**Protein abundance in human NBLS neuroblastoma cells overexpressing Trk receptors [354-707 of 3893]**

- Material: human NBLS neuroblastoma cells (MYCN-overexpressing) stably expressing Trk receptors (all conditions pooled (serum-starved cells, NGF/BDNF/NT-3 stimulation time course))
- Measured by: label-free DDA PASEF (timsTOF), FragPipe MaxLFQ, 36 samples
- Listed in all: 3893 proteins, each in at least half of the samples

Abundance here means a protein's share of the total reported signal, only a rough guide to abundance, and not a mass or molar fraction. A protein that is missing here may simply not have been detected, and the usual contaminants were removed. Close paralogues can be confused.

354. PPP2R1A (Serine/threonine-protein phosphatase 2A 65 kDa regulatory subunit A alpha isoform) — 510 ppm
355. RPL23 (Large ribosomal subunit protein uL14) — 510 ppm
356. HDAC2 (Histone deacetylase 2) — 510 ppm
357. DLD (Dihydrolipoyl dehydrogenase, mitochondrial) — 510 ppm
358. PEBP1 (Phosphatidylethanolamine-binding protein 1) — 510 ppm
359. RALY (RNA-binding protein Raly) — 500 ppm
360. ASS1 (Argininosuccinate synthase) — 500 ppm
361. EIF2S1 (Eukaryotic translation initiation factor 2 subunit 1) — 500 ppm
362. NUDT21 (Cleavage and polyadenylation specificity factor subunit 5) — 500 ppm
363. PFKP (ATP-dependent 6-phosphofructokinase, platelet type) — 500 ppm
364. EIF3A (Eukaryotic translation initiation factor 3 subunit A) — 500 ppm
365. NDUFA5 (NADH dehydrogenase [ubiquinone] 1 alpha subcomplex subunit 5) — 500 ppm
366. IMPDH2 (Inosine-5'-monophosphate dehydrogenase 2) — 490 ppm
367. TSPY9 (Testis-specific Y-encoded protein 9) — 490 ppm
368. SF3A1 (Splicing factor 3A subunit 1) — 490 ppm
369. MIF (Macrophage migration inhibitory factor) — 490 ppm
370. RBM39 (RNA-binding protein 39) — 490 ppm
371. DDC (Aromatic-L-amino-acid decarboxylase) — 490 ppm
372. SYNCRIP (Heterogeneous nuclear ribonucleoprotein Q) — 490 ppm
373. SEPTIN7 (Septin-7) — 490 ppm
374. RUVBL1 (RuvB-like 1) — 480 ppm
375. PPM1G (Protein phosphatase 1G) — 480 ppm
376. KARS1 (Lysine--tRNA ligase) — 480 ppm
377. RPL5 (Large ribosomal subunit protein uL18) — 480 ppm
378. ADRM1 (Proteasomal ubiquitin receptor ADRM1) — 480 ppm
379. AKR1B1 (Aldo-keto reductase family 1 member B1) — 480 ppm
380. PSMB1 (Proteasome subunit beta type-1) — 470 ppm
381. DARS1 (Aspartate--tRNA ligase, cytoplasmic) — 470 ppm
382. PHGDH (D-3-phosphoglycerate dehydrogenase) — 470 ppm
383. DBI (Acyl-CoA-binding protein) — 470 ppm
384. ATP2A2 (Sarcoplasmic/endoplasmic reticulum calcium ATPase 2) — 470 ppm
385. CKMT1A (Creatine kinase U-type, mitochondrial) — 470 ppm
386. MARCKSL1 (MARCKS-related protein) — 470 ppm
387. GART (Trifunctional purine biosynthetic protein adenosine-3) — 470 ppm
388. MARS1 (Methionine--tRNA ligase, cytoplasmic) — 460 ppm
389. UQCRC1 (Cytochrome b-c1 complex subunit 1, mitochondrial) — 460 ppm
390. RPS5 (Small ribosomal subunit protein uS7) — 460 ppm
391. CCT8 (T-complex protein 1 subunit theta) — 460 ppm
392. PSMD6 (26S proteasome non-ATPase regulatory subunit 6) — 460 ppm
393. AARS1 (Alanine--tRNA ligase, cytoplasmic) — 460 ppm
394. SNRNP200 (U5 small nuclear ribonucleoprotein 200 kDa helicase) — 460 ppm
395. CHTOP (Chromatin target of PRMT1 protein) — 460 ppm
396. ALYREF (THO complex subunit 4) — 460 ppm
397. PRKCSH (Glucosidase 2 subunit beta) — 460 ppm
398. NSDHL (Sterol-4-alpha-carboxylate 3-dehydrogenase, decarboxylating) — 450 ppm
399. CCT4 (T-complex protein 1 subunit delta) — 450 ppm
400. NAA10 (N-alpha-acetyltransferase 10) — 450 ppm
401. BANF1 (Barrier-to-autointegration factor) — 450 ppm
402. TPT1 (Translationally-controlled tumor protein) — 450 ppm
403. H2BC21 (Histone H2B type 2-E) — 450 ppm
404. EEF1D (Elongation factor 1-delta) — 450 ppm
405. NAP1L4 (Nucleosome assembly protein 1-like 4) — 450 ppm
406. TLN1 (Talin-1) — 450 ppm
407. COX4I1 (Cytochrome c oxidase subunit 4 isoform 1, mitochondrial) — 450 ppm
408. ATP5MK (ATP synthase F(0) complex subunit k, mitochondrial) — 450 ppm
409. RPS27 (Small ribosomal subunit protein eS27) — 440 ppm
410. RPS27A (Ubiquitin-ribosomal protein eS31 fusion protein) — 440 ppm
411. S100A10 (Protein S100-A10) — 440 ppm
412. USP5 (Ubiquitin carboxyl-terminal hydrolase 5) — 440 ppm
413. HNRNPUL1 (Heterogeneous nuclear ribonucleoprotein U-like protein 1) — 440 ppm
414. CHGA (Chromogranin-A) — 440 ppm
415. SAP18 (Histone deacetylase complex subunit SAP18) — 440 ppm
416. PSMA6 (Proteasome subunit alpha type-6) — 440 ppm
417. LARS1 (Leucine--tRNA ligase, cytoplasmic) — 440 ppm
418. PAK2 (Serine/threonine-protein kinase PAK 2) — 440 ppm
419. RAB7A (Ras-related protein Rab-7a) — 440 ppm
420. ACTN4 (Alpha-actinin-4) — 440 ppm
421. MCM7 (DNA replication licensing factor MCM7) — 440 ppm
422. LEO1 (RNA polymerase-associated protein LEO1) — 430 ppm
423. CRIP2 (Cysteine-rich protein 2) — 430 ppm
424. SEPTIN2 (Septin-2) — 430 ppm
425. TPM4 (Tropomyosin alpha-4 chain) — 430 ppm
426. SEC61B (Protein transport protein Sec61 subunit beta) — 430 ppm
427. EIF4G1 (Eukaryotic translation initiation factor 4 gamma 1) — 430 ppm
428. PFDN2 (Prefoldin subunit 2) — 430 ppm
429. GNAO1 (Guanine nucleotide-binding protein G(o) subunit alpha) — 430 ppm
430. PRDX3 (Thioredoxin-dependent peroxide reductase, mitochondrial) — 430 ppm
431. ALDH7A1 (Alpha-aminoadipic semialdehyde dehydrogenase) — 430 ppm
432. STIP1 (Stress-induced-phosphoprotein 1) — 430 ppm
433. NOP58 (Nucleolar protein 58) — 430 ppm
434. HSD17B10 (3-hydroxyacyl-CoA dehydrogenase type-2) — 420 ppm
435. SET (Protein SET) — 420 ppm
436. IDH1 (Isocitrate dehydrogenase [NADP] cytoplasmic) — 420 ppm
437. API5 (Apoptosis inhibitor 5) — 420 ppm
438. SMARCA5 (SWI/SNF-related matrix-associated actin-dependent regulator of chromatin subfamily A member 5) — 420 ppm
439. WDR1 (WD repeat-containing protein 1) — 420 ppm
440. CSNK2B (Casein kinase II subunit beta) — 410 ppm
441. PCNP (PEST proteolytic signal-containing nuclear protein) — 410 ppm
442. UQCRB (Cytochrome b-c1 complex subunit 7) — 410 ppm
443. CLTA (Clathrin light chain A) — 410 ppm
444. DNAJA1 (DnaJ homolog subfamily A member 1) — 410 ppm
445. SCO1 (Protein SCO1 homolog, mitochondrial) — 410 ppm
446. TRAP1 (Heat shock protein 75 kDa, mitochondrial) — 400 ppm
447. ARL8A (ADP-ribosylation factor-like protein 8A) — 400 ppm
448. SRSF10 (Serine/arginine-rich splicing factor 10) — 400 ppm
449. RAB10 (Ras-related protein Rab-10) — 400 ppm
450. MYDGF (Myeloid-derived growth factor) — 400 ppm
451. RAB2B (Ras-related protein Rab-2B) — 400 ppm
452. FLOT1 (Flotillin-1) — 400 ppm
453. RPS19 (Small ribosomal subunit protein eS19) — 400 ppm
454. DDX6 (Probable ATP-dependent RNA helicase DDX6) — 400 ppm
455. DBH (Dopamine beta-hydroxylase) — 390 ppm
456. TXN (Thioredoxin) — 390 ppm
457. UBA1 (Ubiquitin-like modifier-activating enzyme 1) — 390 ppm
458. UQCRC2 (Cytochrome b-c1 complex subunit 2, mitochondrial) — 390 ppm
459. EIF1AX (Eukaryotic translation initiation factor 1A, X-chromosomal) — 390 ppm
460. FUBP3 (Far upstream element-binding protein 3) — 390 ppm
461. ENAH (Protein enabled homolog) — 390 ppm
462. RPL21 (Large ribosomal subunit protein eL21) — 390 ppm
463. NARS1 (Asparagine--tRNA ligase, cytoplasmic) — 390 ppm
464. CEP170 (Centrosomal protein of 170 kDa) — 390 ppm
465. BTF3L4 (Transcription factor BTF3 homolog 4) — 390 ppm
466. RPL26 (Large ribosomal subunit protein uL24) — 390 ppm
467. KTN1 (Kinectin) — 390 ppm
468. PPID (Peptidyl-prolyl cis-trans isomerase D) — 390 ppm
469. CSE1L (Exportin-2) — 380 ppm
470. PPA1 (Inorganic pyrophosphatase) — 380 ppm
471. ARPC1B (Actin-related protein 2/3 complex subunit 1B) — 380 ppm
472. CDK1 (Cyclin-dependent kinase 1) — 380 ppm
473. COX5A (Cytochrome c oxidase subunit 5A, mitochondrial) — 380 ppm
474. ATP5PO (ATP synthase peripheral stalk subunit OSCP, mitochondrial) — 380 ppm
475. FERMT2 (Fermitin family homolog 2) — 380 ppm
476. EPRS1 (Bifunctional glutamate/proline--tRNA ligase) — 380 ppm
477. MUC16 (Mucin-16) — 380 ppm, seen in 32 of 36
478. RAB1B (Ras-related protein Rab-1B) — 380 ppm
479. G3BP1 (Ras GTPase-activating protein-binding protein 1) — 380 ppm
480. BCAS2 (Pre-mRNA-splicing factor SPF27) — 370 ppm
481. PSMC5 (26S proteasome regulatory subunit 8) — 370 ppm
482. CTAG1A (Cancer/testis antigen 1) — 370 ppm
483. GDAP1 (Ganglioside-induced differentiation-associated protein 1) — 370 ppm
484. RPL9 (Large ribosomal subunit protein uL6) — 370 ppm
485. SMAP (Small acidic protein) — 370 ppm
486. RBBP7 (Histone-binding protein RBBP7) — 370 ppm
487. PFAS (Phosphoribosylformylglycinamidine synthase) — 370 ppm
488. ANXA6 (Annexin A6) — 370 ppm
489. MAPK1IP1L (MAPK-interacting and spindle-stabilizing protein-like) — 370 ppm
490. HNRNPH2 (Heterogeneous nuclear ribonucleoprotein H2) — 370 ppm
491. AKR1A1 (Aldo-keto reductase family 1 member A1) — 370 ppm
492. G3BP2 (Ras GTPase-activating protein-binding protein 2) — 370 ppm
493. NDUFA8 (NADH dehydrogenase [ubiquinone] 1 alpha subcomplex subunit 8) — 370 ppm
494. PHB1 (Prohibitin 1) — 370 ppm
495. PSAP (Prosaposin) — 370 ppm
496. PDHA1 (Pyruvate dehydrogenase E1 component subunit alpha, somatic form, mitochondrial) — 370 ppm
497. UGGT1 (UDP-glucose:glycoprotein glucosyltransferase 1) — 370 ppm
498. TXNL1 (Thioredoxin-like protein 1) — 360 ppm
499. MYL12B (Myosin regulatory light chain 12B) — 360 ppm
500. LIN7C (Protein lin-7 homolog C) — 360 ppm
501. INA (Alpha-internexin) — 360 ppm
502. CBX5 (Chromobox protein homolog 5) — 360 ppm
503. ZNF207 (BUB3-interacting and GLEBS motif-containing protein ZNF207) — 360 ppm
504. MCM5 (DNA replication licensing factor MCM5) — 360 ppm
505. PSMD14 (26S proteasome non-ATPase regulatory subunit 14) — 360 ppm
506. AHSA1 (Activator of 90 kDa heat shock protein ATPase homolog 1) — 360 ppm
507. ERO1A (ERO1-like protein alpha) — 360 ppm
508. SMC3 (Structural maintenance of chromosomes protein 3) — 360 ppm
509. CMPK1 (UMP-CMP kinase) — 360 ppm
510. PPIL1 (Peptidyl-prolyl cis-trans isomerase-like 1) — 360 ppm
511. IGF2BP1 (Insulin-like growth factor 2 mRNA-binding protein 1) — 360 ppm
512. PSMA1 (Proteasome subunit alpha type-1) — 360 ppm
513. PCBP2 (Poly(rC)-binding protein 2) — 360 ppm
514. CAPZA1 (F-actin-capping protein subunit alpha-1) — 360 ppm
515. CPSF7 (Cleavage and polyadenylation specificity factor subunit 7) — 360 ppm
516. RPL39 (Large ribosomal subunit protein eL39) — 360 ppm
517. TFRC (Transferrin receptor protein 1) — 360 ppm
518. LRRC47 (Leucine-rich repeat-containing protein 47) — 350 ppm
519. ACLY (ATP-citrate synthase) — 350 ppm
520. POLR1G (DNA-directed RNA polymerase I subunit RPA34) — 350 ppm, seen in 32 of 36
521. LMNB2 (Lamin-B2) — 350 ppm
522. PSMA3 (Proteasome subunit alpha type-3) — 350 ppm
523. CCAR2 (Cell cycle and apoptosis regulator protein 2) — 350 ppm
524. TP53BP1 (TP53-binding protein 1) — 350 ppm
525. SAE1 (SUMO-activating enzyme subunit 1) — 350 ppm
526. RPN1 (Dolichyl-diphosphooligosaccharide--protein glycosyltransferase subunit 1) — 350 ppm
527. BAG2 (BAG family molecular chaperone regulator 2) — 350 ppm
528. EIF3G (Eukaryotic translation initiation factor 3 subunit G) — 350 ppm
529. ELAVL3 (ELAV-like protein 3) — 350 ppm
530. EZR (Ezrin) — 350 ppm
531. SEC22B (Vesicle-trafficking protein SEC22b) — 350 ppm
532. RPS4X (Small ribosomal subunit protein eS4, X isoform) — 350 ppm
533. ALDOC (Fructose-bisphosphate aldolase C) — 350 ppm
534. KDM1A (Lysine-specific histone demethylase 1A) — 350 ppm
535. HK1 (Hexokinase-1) — 350 ppm
536. SDF2 (Stromal cell-derived factor 2) — 350 ppm
537. KIF5B (Kinesin-1 heavy chain) — 350 ppm
538. RPL18A (Large ribosomal subunit protein eL20) — 340 ppm
539. LONP1 (Lon protease homolog, mitochondrial) — 340 ppm
540. FOCAD (Focadhesin) — 340 ppm, seen in 32 of 36
541. IMMT (MICOS complex subunit MIC60) — 340 ppm
542. DHX15 (ATP-dependent RNA helicase DHX15) — 340 ppm
543. COPA (Coatomer subunit alpha) — 340 ppm
544. PSIP1 (PC4 and SFRS1-interacting protein) — 340 ppm
545. SNRNP40 (U5 small nuclear ribonucleoprotein 40 kDa protein) — 340 ppm
546. RPS17 (Small ribosomal subunit protein eS17) — 340 ppm
547. PABPN1 (Polyadenylate-binding protein 2) — 340 ppm
548. DAZAP1 (DAZ-associated protein 1) — 340 ppm
549. ELAVL4 (ELAV-like protein 4) — 340 ppm
550. PCMT1 (Protein-L-isoaspartate(D-aspartate) O-methyltransferase) — 340 ppm
551. TXNDC5 (Thioredoxin domain-containing protein 5) — 340 ppm
552. MCM4 (DNA replication licensing factor MCM4) — 340 ppm
553. GLUD1 (Glutamate dehydrogenase 1, mitochondrial) — 340 ppm
554. PRPF8 (Pre-mRNA-processing-splicing factor 8) — 340 ppm
555. ALCAM (CD166 antigen) — 340 ppm
556. TOP1 (DNA topoisomerase 1) — 340 ppm
557. ACTR3 (Actin-related protein 3) — 340 ppm
558. SUMO2 (Small ubiquitin-related modifier 2) — 340 ppm
559. EIF1 (Eukaryotic translation initiation factor 1) — 340 ppm
560. VAMP3 (Vesicle-associated membrane protein 3) — 330 ppm
561. SND1 (Staphylococcal nuclease domain-containing protein 1) — 330 ppm
562. CSNK2A1 (Casein kinase II subunit alpha) — 330 ppm
563. CYFIP1 (Cytoplasmic FMR1-interacting protein 1) — 330 ppm
564. DOCK4 (Dedicator of cytokinesis protein 4) — 330 ppm, seen in 35 of 36
565. SF3B5 (Splicing factor 3B subunit 5) — 330 ppm
566. EIF4A3 (Eukaryotic initiation factor 4A-III) — 330 ppm
567. IPO5 (Importin-5) — 330 ppm
568. CTNND1 (Catenin delta-1) — 330 ppm
569. ANXA5 (Annexin A5) — 330 ppm
570. PSME1 (Proteasome activator complex subunit 1) — 330 ppm
571. MGST3 (Glutathione S-transferase 3, mitochondrial) — 330 ppm
572. ASCC3 (Activating signal cointegrator 1 complex subunit 3) — 330 ppm
573. ALDH18A1 (Delta-1-pyrroline-5-carboxylate synthase) — 330 ppm
574. PSMA2 (Proteasome subunit alpha type-2) — 330 ppm
575. ACIN1 (Apoptotic chromatin condensation inducer in the nucleus) — 330 ppm
576. SEC23A (Protein transport protein Sec23A) — 330 ppm
577. UBA2 (SUMO-activating enzyme subunit 2) — 330 ppm
578. TXLNA (Alpha-taxilin) — 330 ppm
579. ACO2 (Aconitate hydratase, mitochondrial) — 330 ppm
580. SCRN1 (Secernin-1) — 330 ppm
581. LAMC1 (Laminin subunit gamma-1) — 330 ppm
582. TPR (Nucleoprotein TPR) — 330 ppm
583. HMGCS1 (Hydroxymethylglutaryl-CoA synthase, cytoplasmic) — 320 ppm
584. CRABP2 (Cellular retinoic acid-binding protein 2) — 320 ppm
585. RPL35 (Large ribosomal subunit protein uL29) — 320 ppm
586. DDX18 (ATP-dependent RNA helicase DDX18) — 320 ppm
587. FLNB (Filamin-B) — 320 ppm
588. PNPO (Pyridoxine-5'-phosphate oxidase) — 320 ppm
589. UBE2I (SUMO-conjugating enzyme UBC9) — 320 ppm
590. RPL27A (Large ribosomal subunit protein uL15) — 320 ppm
591. PSMC2 (26S proteasome regulatory subunit 7) — 320 ppm
592. TFAM (Transcription factor A, mitochondrial) — 320 ppm
593. PNN (Pinin) — 320 ppm
594. EML4 (Echinoderm microtubule-associated protein-like 4) — 320 ppm
595. ECHS1 (Enoyl-CoA hydratase, mitochondrial) — 320 ppm
596. MAGOH (Protein mago nashi homolog) — 320 ppm
597. PYGB (Glycogen phosphorylase, brain form) — 320 ppm
598. SNRNP70 (U1 small nuclear ribonucleoprotein 70 kDa) — 320 ppm
599. IPO7 (Importin-7) — 320 ppm
600. COPS7A (COP9 signalosome complex subunit 7a) — 320 ppm
601. AIP (AH receptor-interacting protein) — 320 ppm
602. EWSR1 (RNA-binding protein EWS) — 320 ppm
603. RBM14 (RNA-binding protein 14) — 320 ppm
604. ZNRD2 (Protein ZNRD2) — 310 ppm
605. RSL1D1 (Ribosomal L1 domain-containing protein 1) — 310 ppm
606. FLNA (Filamin-A) — 310 ppm
607. SMARCC1 (SWI/SNF complex subunit SMARCC1) — 310 ppm
608. RANBP2 (E3 SUMO-protein ligase RanBP2) — 310 ppm
609. CELF1 (CUGBP Elav-like family member 1) — 310 ppm
610. SMARCE1 (SWI/SNF-related matrix-associated actin-dependent regulator of chromatin subfamily E member 1) — 310 ppm
611. SRSF9 (Serine/arginine-rich splicing factor 9) — 310 ppm
612. VAPB (Vesicle-associated membrane protein-associated protein B/C) — 310 ppm
613. TPM1 (Tropomyosin alpha-1 chain) — 310 ppm
614. COX6A1 (Cytochrome c oxidase subunit 6A1, mitochondrial) — 310 ppm
615. FKBP1A (Peptidyl-prolyl cis-trans isomerase FKBP1A) — 310 ppm
616. NOP56 (Nucleolar protein 56) — 310 ppm
617. CENPV (Centromere protein V) — 310 ppm
618. DNAJA2 (DnaJ homolog subfamily A member 2) — 310 ppm
619. TNPO1 (Transportin-1) — 310 ppm
620. CNPY2 (Protein canopy homolog 2) — 310 ppm
621. DCTPP1 (dCTP pyrophosphatase 1) — 310 ppm
622. DENR (Density-regulated protein) — 310 ppm
623. UBXN7 (UBX domain-containing protein 7) — 310 ppm
624. SLC7A5 (Large neutral amino acids transporter small subunit 1) — 300 ppm
625. PSMC3 (26S proteasome regulatory subunit 6A) — 300 ppm
626. CUL4B (Cullin-4B) — 300 ppm
627. PRDX4 (Peroxiredoxin-4) — 300 ppm
628. FMC1 (Protein FMC1 homolog) — 300 ppm
629. CLNS1A (Methylosome subunit pICln) — 300 ppm
630. CYCS (Cytochrome c) — 300 ppm
631. IPO9 (Importin-9) — 300 ppm
632. UBAP2L (Ubiquitin-associated protein 2-like) — 300 ppm
633. UBXN1 (UBX domain-containing protein 1) — 300 ppm
634. ACTR1A (Alpha-centractin) — 300 ppm
635. RBM3 (RNA-binding protein 3) — 300 ppm
636. PRPS1 (Ribose-phosphate pyrophosphokinase 1) — 300 ppm
637. CAD (Multifunctional protein CAD) — 300 ppm
638. HMGB3 (High mobility group protein B3) — 300 ppm
639. MYG1 (MYG1 exonuclease) — 300 ppm
640. TUBA8 (Tubulin alpha-8 chain) — 300 ppm
641. RPL22 (Large ribosomal subunit protein eL22) — 300 ppm
642. PGD (6-phosphogluconate dehydrogenase, decarboxylating) — 300 ppm
643. HACD3 (Very-long-chain (3R)-3-hydroxyacyl-CoA dehydratase 3) — 300 ppm
644. RBM25 (RNA-binding protein 25) — 300 ppm
645. RPA1 (Replication protein A 70 kDa DNA-binding subunit) — 300 ppm
646. SRSF6 (Serine/arginine-rich splicing factor 6) — 300 ppm
647. RPL12 (Large ribosomal subunit protein uL11) — 290 ppm
648. MAGEA10 (Melanoma-associated antigen 10) — 290 ppm
649. MAT2A (S-adenosylmethionine synthase isoform type-2) — 290 ppm
650. RPRD1B (Regulation of nuclear pre-mRNA domain-containing protein 1B) — 290 ppm
651. GNG4 (Guanine nucleotide-binding protein G(I)/G(S)/G(O) subunit gamma-4) — 290 ppm
652. ABCF1 (ATP-binding cassette sub-family F member 1) — 290 ppm
653. MXRA7 (Matrix-remodeling-associated protein 7) — 290 ppm
654. SAR1A (Small COPII coat GTPase SAR1A) — 290 ppm
655. PSMA7 (Proteasome subunit alpha type-7) — 290 ppm
656. PPP1CB (Serine/threonine-protein phosphatase PP1-beta catalytic subunit) — 290 ppm
657. EIF3H (Eukaryotic translation initiation factor 3 subunit H) — 290 ppm
658. SEC23B (Protein transport protein Sec23B) — 290 ppm
659. ETFA (Electron transfer flavoprotein subunit alpha, mitochondrial) — 290 ppm
660. RPS26 (Small ribosomal subunit protein eS26) — 290 ppm
661. HYPK (Huntingtin-interacting protein K) — 290 ppm
662. MESD (LRP chaperone MESD) — 290 ppm
663. PSMC4 (26S proteasome regulatory subunit 6B) — 290 ppm
664. TSPYL5 (Testis-specific Y-encoded-like protein 5) — 290 ppm
665. DKC1 (H/ACA ribonucleoprotein complex subunit DKC1) — 290 ppm
666. NKTR (NK-tumor recognition protein) — 290 ppm
667. HDGFL2 (Hepatoma-derived growth factor-related protein 2) — 290 ppm
668. BUB3 (Mitotic checkpoint protein BUB3) — 290 ppm
669. SARNP (SAP domain-containing ribonucleoprotein) — 290 ppm
670. PSMD1 (26S proteasome non-ATPase regulatory subunit 1) — 290 ppm
671. SNRPC (U1 small nuclear ribonucleoprotein C) — 290 ppm
672. SMARCA4 (SWI/SNF-related matrix-associated actin-dependent regulator of chromatin subfamily A member 4) — 290 ppm
673. RAD23B (UV excision repair protein RAD23 homolog B) — 290 ppm
674. NDUFB10 (NADH dehydrogenase [ubiquinone] 1 beta subcomplex subunit 10) — 290 ppm
675. RPL19 (Large ribosomal subunit protein eL19) — 290 ppm
676. EMD (Emerin) — 290 ppm
677. SNRPA (U1 small nuclear ribonucleoprotein A) — 290 ppm
678. ZC3H11A (Zinc finger CCCH domain-containing protein 11A) — 290 ppm
679. DSTN (Destrin) — 290 ppm
680. CRMP1 (Dihydropyrimidinase-related protein 1) — 290 ppm
681. RAC1 (Ras-related C3 botulinum toxin substrate 1) — 280 ppm
682. STRAP (Serine-threonine kinase receptor-associated protein) — 280 ppm
683. GON7 (EKC/KEOPS complex subunit GON7) — 280 ppm
684. CTTN (Src substrate cortactin) — 280 ppm
685. VAT1 (Synaptic vesicle membrane protein VAT-1 homolog) — 280 ppm
686. EIF2B1 (Translation initiation factor eIF2B subunit alpha) — 280 ppm
687. ATP1A1 (Sodium/potassium-transporting ATPase subunit alpha-1) — 280 ppm
688. ARPC4 (Actin-related protein 2/3 complex subunit 4) — 280 ppm
689. TOMM70 (Mitochondrial import receptor subunit TOM70) — 280 ppm
690. NAA15 (N-alpha-acetyltransferase 15, NatA auxiliary subunit) — 280 ppm
691. PDIA4 (Protein disulfide-isomerase A4) — 280 ppm
692. NACA (Nascent polypeptide-associated complex subunit alpha, muscle-specific form) — 280 ppm
693. MTAP (S-methyl-5'-thioadenosine phosphorylase) — 280 ppm
694. GARS1 (Glycine--tRNA ligase) — 280 ppm
695. DYNLL1 (Dynein light chain 1, cytoplasmic) — 280 ppm
696. ANP32E (Acidic leucine-rich nuclear phosphoprotein 32 family member E) — 280 ppm
697. S100A6 (Protein S100-A6) — 280 ppm
698. TMED2 (Transmembrane emp24 domain-containing protein 2) — 280 ppm
699. TMA16 (Translation machinery-associated protein 16) — 280 ppm
700. COX6B1 (Cytochrome c oxidase subunit 6B1) — 280 ppm
701. DLST (Dihydrolipoyllysine-residue succinyltransferase component of 2-oxoglutarate dehydrogenase complex, mitochondrial) — 280 ppm
702. LAP3 (Cytosol aminopeptidase) — 280 ppm
703. DDX1 (ATP-dependent RNA helicase DDX1) — 280 ppm
704. COPB2 (Coatomer subunit beta') — 280 ppm
705. HADHA (Trifunctional enzyme subunit alpha, mitochondrial) — 280 ppm
706. VGF (Neurosecretory protein VGF) — 280 ppm
707. GLS (Glutaminase kidney isoform, mitochondrial) — 280 ppm